Far upstream element binding protein 1 (FUBP1), Equus caballus

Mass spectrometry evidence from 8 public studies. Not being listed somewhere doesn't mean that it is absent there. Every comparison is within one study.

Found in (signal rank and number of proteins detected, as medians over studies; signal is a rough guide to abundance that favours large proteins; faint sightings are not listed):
• endometrium | no. 290 of 2000 (1 study)
• myofibroblasts | no. 560 of 3200 (1 study)
• common digital extensor tendon | no. 840 of 3800 (1 study)
• deep digital flexor tendon | no. 870 of 3900 (1 study)
• superficial digital flexor tendon | no. 960 of 4600 (1 study)
• dental pulp | no. 450 of 880 (1 study)
• articular cartilage | no. 1100 of 3000 (1 study)
• right ventricle | no. 1400 of 4600 (1 study)
• right atrium | no. 1500 of 3900 (2 studies, 1400 to 1700)
• left ventricle | no. 1500 of 3600 (2 studies, 1500 to 1600)
• left atrium | no. 1600 of 3100 (3 studies, 960 to 1800)